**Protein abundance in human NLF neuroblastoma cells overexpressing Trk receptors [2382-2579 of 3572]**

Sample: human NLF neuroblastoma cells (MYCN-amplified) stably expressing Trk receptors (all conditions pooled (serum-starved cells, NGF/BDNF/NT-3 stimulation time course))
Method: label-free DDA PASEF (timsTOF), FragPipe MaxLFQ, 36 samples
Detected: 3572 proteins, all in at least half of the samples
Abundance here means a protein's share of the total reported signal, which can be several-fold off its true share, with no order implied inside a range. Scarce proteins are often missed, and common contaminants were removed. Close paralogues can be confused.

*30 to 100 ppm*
{"symbol": "AAK1", "protein": "AP2-associated protein kinase 1"}
{"symbol": "AARSD1", "protein": "Alanyl-tRNA editing protein Aarsd1"}
{"symbol": "ABHD10", "protein": "Palmitoyl-protein thioesterase ABHD10, mitochondrial"}
{"symbol": "ADISSP", "protein": "Adipose-secreted signaling protein"}
{"symbol": "AFG2A", "protein": "ATPase family gene 2 protein homolog A"}
{"symbol": "AGK", "protein": "Acylglycerol kinase, mitochondrial"}
{"symbol": "AKT3", "protein": "RAC-gamma serine/threonine-protein kinase"}
{"symbol": "ANAPC2", "protein": "Anaphase-promoting complex subunit 2"}
{"symbol": "ANKMY2", "protein": "Ankyrin repeat and MYND domain-containing protein 2"}
{"symbol": "ANKRD44", "protein": "Serine/threonine-protein phosphatase 6 regulatory ankyrin repeat subunit B"}
{"symbol": "AP1G1", "protein": "AP-1 complex subunit gamma-1"}
{"symbol": "ARMCX3", "protein": "Armadillo repeat-containing X-linked protein 3"}
{"symbol": "ASL", "protein": "Argininosuccinate lyase"}
{"symbol": "ASPH", "protein": "Aspartyl/asparaginyl beta-hydroxylase"}
{"symbol": "ATAD1", "protein": "Outer mitochondrial transmembrane helix translocase"}
{"symbol": "ATG3", "protein": "Ubiquitin-like-conjugating enzyme ATG3"}
{"symbol": "ATP1B1", "protein": "Sodium/potassium-transporting ATPase subunit beta-1"}
{"symbol": "BARGIN", "protein": "Bargin"}
{"symbol": "BRD8", "protein": "Bromodomain-containing protein 8"}
{"symbol": "BYSL", "protein": "Bystin"}
{"symbol": "CAPN1", "protein": "Calpain-1 catalytic subunit"}
{"symbol": "CBLL1", "protein": "E3 ubiquitin-protein ligase Hakai"}
{"symbol": "CCDC25", "protein": "Coiled-coil domain-containing protein 25"}
{"symbol": "CCDC6", "protein": "Coiled-coil domain-containing protein 6"}
{"symbol": "CD276", "protein": "CD276 antigen"}
{"symbol": "CDC42BPB", "protein": "Serine/threonine-protein kinase MRCK beta"}
{"symbol": "CDH2", "protein": "Cadherin-2"}
{"symbol": "CDK13", "protein": "Cyclin-dependent kinase 13"}
{"symbol": "CDK2AP1", "protein": "Cyclin-dependent kinase 2-associated protein 1"}
{"symbol": "CHCHD6", "protein": "MICOS complex subunit MIC25"}
{"symbol": "CLIP1", "protein": "CAP-Gly domain-containing linker protein 1"}
{"symbol": "CNPY4", "protein": "Protein canopy homolog 4"}
{"symbol": "COL6A1", "protein": "Collagen alpha-1(VI) chain"}
{"symbol": "COX7C", "protein": "Cytochrome c oxidase subunit 7C, mitochondrial"}
{"symbol": "CPD", "protein": "Carboxypeptidase D"}
{"symbol": "CPT2", "protein": "Carnitine O-palmitoyltransferase 2, mitochondrial"}
{"symbol": "CTBP1", "protein": "C-terminal-binding protein 1"}
{"symbol": "CTCF", "protein": "Transcriptional repressor CTCF"}
{"symbol": "CYB5A", "protein": "Cytochrome b5"}
{"symbol": "CYFIP2", "protein": "Cytoplasmic FMR1-interacting protein 2"}
{"symbol": "DCLK1", "protein": "Serine/threonine-protein kinase DCLK1"}
{"symbol": "DCPS", "protein": "m7GpppX diphosphatase"}
{"symbol": "DCUN1D1", "protein": "DCN1-like protein 1"}
{"symbol": "DDOST", "protein": "Dolichyl-diphosphooligosaccharide--protein glycosyltransferase 48 kDa subunit"}
{"symbol": "DDX54", "protein": "ATP-dependent RNA helicase DDX54"}
{"symbol": "DHTKD1", "protein": "2-oxoadipate dehydrogenase complex component E1"}
{"symbol": "DLAT", "protein": "Dihydrolipoyllysine-residue acetyltransferase component of pyruvate dehydrogenase complex, mitochondrial"}
{"symbol": "DNAJC2", "protein": "DnaJ homolog subfamily C member 2"}
{"symbol": "EAPP", "protein": "E2F-associated phosphoprotein"}
{"symbol": "EED", "protein": "Polycomb protein EED"}
{"symbol": "EIF2B3", "protein": "Translation initiation factor eIF2B subunit gamma"}
{"symbol": "EIF4E2", "protein": "Eukaryotic translation initiation factor 4E type 2"}
{"symbol": "ELMO1", "protein": "Engulfment and cell motility protein 1"}
{"symbol": "ELOVL5", "protein": "Very long chain fatty acid elongase 5"}
{"symbol": "EP300", "protein": "Histone acetyltransferase p300"}
{"symbol": "EPB41L2", "protein": "Band 4.1-like protein 2"}
{"symbol": "EXOC2", "protein": "Exocyst complex component 2"}
{"symbol": "EXOC8", "protein": "Exocyst complex component 8"}
{"symbol": "FAF1", "protein": "FAS-associated factor 1"}
{"symbol": "FANCD2", "protein": "Fanconi anemia group D2 protein"}
{"symbol": "FLAD1", "protein": "FAD synthase"}
{"symbol": "FLYWCH2", "protein": "FLYWCH family member 2"}
{"symbol": "GALE", "protein": "UDP-glucose 4-epimerase"}
{"symbol": "GFM1", "protein": "Elongation factor G, mitochondrial"}
{"symbol": "GGH", "protein": "Gamma-glutamyl hydrolase"}
{"symbol": "GIT1", "protein": "ARF GTPase-activating protein GIT1"}
{"symbol": "GLRX5", "protein": "Glutaredoxin-related protein 5, mitochondrial"}
{"symbol": "GNG4", "protein": "Guanine nucleotide-binding protein G(I)/G(S)/G(O) subunit gamma-4"}
{"symbol": "GNS", "protein": "N-acetylglucosamine-6-sulfatase"}
{"symbol": "GOLGA2", "protein": "Golgin subfamily A member 2"}
{"symbol": "GOLIM4", "protein": "Golgi integral membrane protein 4"}
{"symbol": "GPHN", "protein": "Gephyrin"}
{"symbol": "GPN1", "protein": "GPN-loop GTPase 1"}
{"symbol": "GRHPR", "protein": "Glyoxylate reductase/hydroxypyruvate reductase"}
{"symbol": "GSK3B", "protein": "Glycogen synthase kinase-3 beta"}
{"symbol": "GSPT2", "protein": "Eukaryotic peptide chain release factor GTP-binding subunit ERF3B"}
{"symbol": "HARS2", "protein": "Histidine--tRNA ligase, mitochondrial"}
{"symbol": "HCCS", "protein": "Holocytochrome c-type synthase"}
{"symbol": "HIP1", "protein": "Huntingtin-interacting protein 1"}
{"symbol": "HPF1", "protein": "Histone PARylation factor 1"}
{"symbol": "ILKAP", "protein": "Integrin-linked kinase-associated serine/threonine phosphatase 2C"}
{"symbol": "INTS1", "protein": "Integrator complex subunit 1"}
{"symbol": "INTS12", "protein": "Integrator complex subunit 12"}
{"symbol": "IPO4", "protein": "Importin-4"}
{"symbol": "IQGAP2", "protein": "Ras GTPase-activating-like protein IQGAP2"}
{"symbol": "IREB2", "protein": "Iron-responsive element-binding protein 2"}
{"symbol": "IRGQ", "protein": "Immunity-related GTPase family Q protein"}
{"symbol": "JMJD1C", "protein": "Probable JmjC domain-containing histone demethylation protein 2C"}
{"symbol": "KIF23", "protein": "Kinesin-like protein KIF23"}
{"symbol": "KIN", "protein": "DNA/RNA-binding protein KIN17"}
{"symbol": "KLC2", "protein": "Kinesin light chain 2"}
{"symbol": "KPNA2", "protein": "Importin subunit alpha-1"}
{"symbol": "LAMTOR3", "protein": "Ragulator complex protein LAMTOR3"}
{"symbol": "LDB1", "protein": "LIM domain-binding protein 1"}
{"symbol": "LGALS3BP", "protein": "Galectin-3-binding protein"}
{"symbol": "LUM", "protein": "Lumican"}
{"symbol": "LYRM7", "protein": "Complex III assembly factor LYRM7"}
{"symbol": "MAN1A1", "protein": "Mannosyl-oligosaccharide 1,2-alpha-mannosidase IA"}
{"symbol": "MAN2B1", "protein": "Lysosomal alpha-mannosidase"}
{"symbol": "MAP1S", "protein": "Microtubule-associated protein 1S"}
{"symbol": "MED29", "protein": "Mediator of RNA polymerase II transcription subunit 29"}
{"symbol": "MEPCE", "protein": "7SK snRNA methylphosphate capping enzyme"}
{"symbol": "METTL13", "protein": "eEF1A lysine and N-terminal methyltransferase"}
{"symbol": "METTL14", "protein": "N(6)-adenosine-methyltransferase non-catalytic subunit METTL14"}
{"symbol": "MEX3A", "protein": "RNA-binding protein MEX3A"}
{"symbol": "MFSD9", "protein": "Major facilitator superfamily domain-containing protein 9"}
{"symbol": "MLH1", "protein": "DNA mismatch repair protein Mlh1"}
{"symbol": "MOGS", "protein": "Mannosyl-oligosaccharide glucosidase"}
{"symbol": "MON2", "protein": "Protein MON2 homolog"}
{"symbol": "MPHOSPH6", "protein": "M-phase phosphoprotein 6"}
{"symbol": "MRPL16", "protein": "Large ribosomal subunit protein uL16m"}
{"symbol": "MRPL28", "protein": "Large ribosomal subunit protein bL28m"}
{"symbol": "MRPL55", "protein": "Large ribosomal subunit protein mL55"}
{"symbol": "MRPS18A", "protein": "Large ribosomal subunit protein mL66"}
{"symbol": "MRPS24", "protein": "Small ribosomal subunit protein uS3m"}
{"symbol": "MRPS26", "protein": "Small ribosomal subunit protein mS26"}
{"symbol": "MRPS30", "protein": "Large ribosomal subunit protein mL65"}
{"symbol": "MTHFD1L", "protein": "Monofunctional C1-tetrahydrofolate synthase, mitochondrial"}
{"symbol": "MTMR1", "protein": "Phosphatidylinositol-3-phosphate phosphatase MTMR1"}
{"symbol": "MYEF2", "protein": "Myelin expression factor 2"}
{"symbol": "NAPG", "protein": "Gamma-soluble NSF attachment protein"}
{"symbol": "NCAPH2", "protein": "Condensin-2 complex subunit H2"}
{"symbol": "NDUFA9", "protein": "NADH dehydrogenase [ubiquinone] 1 alpha subcomplex subunit 9, mitochondrial"}
{"symbol": "NDUFAF2", "protein": "NADH dehydrogenase [ubiquinone] 1 alpha subcomplex assembly factor 2"}
{"symbol": "NFS1", "protein": "Cysteine desulfurase"}
{"symbol": "NIT1", "protein": "Deaminated glutathione amidase"}
{"symbol": "NR2C2AP", "protein": "Nuclear receptor 2C2-associated protein"}
{"symbol": "NSA2", "protein": "Ribosome biogenesis protein NSA2 homolog"}
{"symbol": "NUP35", "protein": "Nucleoporin NUP35"}
{"symbol": "NXT2", "protein": "NTF2-related export protein 2"}
{"symbol": "OGDH", "protein": "2-oxoglutarate dehydrogenase complex component E1"}
{"symbol": "OSBPL11", "protein": "Oxysterol-binding protein-related protein 11"}
{"symbol": "OSBPL8", "protein": "Oxysterol-binding protein-related protein 8"}
{"symbol": "OXLD1", "protein": "Oxidoreductase-like domain-containing protein 1"}
{"symbol": "P3H1", "protein": "Prolyl 3-hydroxylase 1"}
{"symbol": "PBDC1", "protein": "Protein PBDC1"}
{"symbol": "PDHX", "protein": "Pyruvate dehydrogenase protein X component, mitochondrial"}
{"symbol": "PLEKHA5", "protein": "Pleckstrin homology domain-containing family A member 5"}
{"symbol": "PLS1", "protein": "Plastin-1"}
{"symbol": "POLR2J", "protein": "DNA-directed RNA polymerase II subunit RPB11-a"}
{"symbol": "POLRMT", "protein": "DNA-directed RNA polymerase, mitochondrial"}
{"symbol": "PPIG", "protein": "Peptidyl-prolyl cis-trans isomerase G"}
{"symbol": "PPP2R5C", "protein": "Serine/threonine-protein phosphatase 2A 56 kDa regulatory subunit gamma isoform"}
{"symbol": "PRKACB", "protein": "cAMP-dependent protein kinase catalytic subunit beta"}
{"symbol": "PTPN23", "protein": "Tyrosine-protein phosphatase non-receptor type 23"}
{"symbol": "RAB13", "protein": "Ras-related protein Rab-13"}
{"symbol": "RAB34", "protein": "Ras-related protein Rab-34"}
{"symbol": "RAB3GAP2", "protein": "Rab3 GTPase-activating protein non-catalytic subunit"}
{"symbol": "RAB5A", "protein": "Ras-related protein Rab-5A"}
{"symbol": "RBM26", "protein": "RNA-binding protein 26"}
{"symbol": "RBM28", "protein": "RNA-binding protein 28"}
{"symbol": "RBM33", "protein": "RNA-binding protein 33"}
{"symbol": "RBM34", "protein": "RNA-binding protein 34"}
{"symbol": "RCN3", "protein": "Reticulocalbin-3"}
{"symbol": "RELA", "protein": "Transcription factor p65"}
{"symbol": "RHOG", "protein": "Rho-related GTP-binding protein RhoG"}
{"symbol": "RIOK1", "protein": "Serine/threonine-protein kinase RIO1"}
{"symbol": "RNGTT", "protein": "mRNA-capping enzyme"}
{"symbol": "RP9", "protein": "Retinitis pigmentosa 9 protein"}
{"symbol": "RPL29", "protein": "Large ribosomal subunit protein eL29"}
{"symbol": "S100A10", "protein": "Protein S100-A10"}
{"symbol": "S100A13", "protein": "Protein S100-A13"}
{"symbol": "SDHAF2", "protein": "Succinate dehydrogenase assembly factor 2, mitochondrial"}
{"symbol": "SEC11A", "protein": "Signal peptidase complex catalytic subunit SEC11A"}
{"symbol": "SEC16A", "protein": "Protein transport protein Sec16A"}
{"symbol": "SENP1", "protein": "Sentrin-specific protease 1"}
{"symbol": "SH3GL1", "protein": "Endophilin-A2"}
{"symbol": "SH3PXD2B", "protein": "SH3 and PX domain-containing protein 2B"}
{"symbol": "SHTN1", "protein": "Shootin-1"}
{"symbol": "SLC1A5", "protein": "Neutral amino acid transporter B(0)"}
{"symbol": "SLC7A5", "protein": "Large neutral amino acids transporter small subunit 1"}
{"symbol": "SMAP1", "protein": "Stromal membrane-associated protein 1"}
{"symbol": "SMG6", "protein": "Telomerase-binding protein EST1A"}
{"symbol": "SOAT1", "protein": "Sterol O-acyltransferase 1"}
{"symbol": "SPATS2L", "protein": "SPATS2-like protein"}
{"symbol": "STK3", "protein": "Serine/threonine-protein kinase 3"}
{"symbol": "SUGP1", "protein": "SURP and G-patch domain-containing protein 1"}
{"symbol": "SYMPK", "protein": "Symplekin"}
{"symbol": "SYNJ2BP", "protein": "Synaptojanin-2-binding protein"}
{"symbol": "TBC1D15", "protein": "TBC1 domain family member 15"}
{"symbol": "TCF3", "protein": "Transcription factor E2-alpha"}
{"symbol": "TLK2", "protein": "Serine/threonine-protein kinase tousled-like 2"}
{"symbol": "TLN2", "protein": "Talin-2"}
{"symbol": "TOP2A", "protein": "DNA topoisomerase 2-alpha"}
{"symbol": "TP53BP2", "protein": "Apoptosis-stimulating of p53 protein 2"}
{"symbol": "TRMT1", "protein": "tRNA (guanine(26)-N(2))-dimethyltransferase"}
{"symbol": "TRMT1L", "protein": "tRNA (guanine(27)-N(2))-dimethyltransferase"}
{"symbol": "TSR1", "protein": "Pre-rRNA-processing protein TSR1 homolog"}
{"symbol": "TUBGCP2", "protein": "Gamma-tubulin complex component 2"}
{"symbol": "UBR5", "protein": "E3 ubiquitin-protein ligase UBR5"}
{"symbol": "UHRF1", "protein": "E3 ubiquitin-protein ligase UHRF1"}
{"symbol": "URB2", "protein": "Unhealthy ribosome biogenesis protein 2 homolog"}
{"symbol": "USP48", "protein": "Ubiquitin carboxyl-terminal hydrolase 48"}
{"symbol": "UTP20", "protein": "Small subunit processome component 20 homolog"}
{"symbol": "UTP25", "protein": "U3 small nucleolar RNA-associated protein 25 homolog"}
{"symbol": "UTP3", "protein": "Something about silencing protein 10"}
{"symbol": "VCPIP1", "protein": "Deubiquitinating protein VCPIP1"}
{"symbol": "VPS16", "protein": "Vacuolar protein sorting-associated protein 16 homolog"}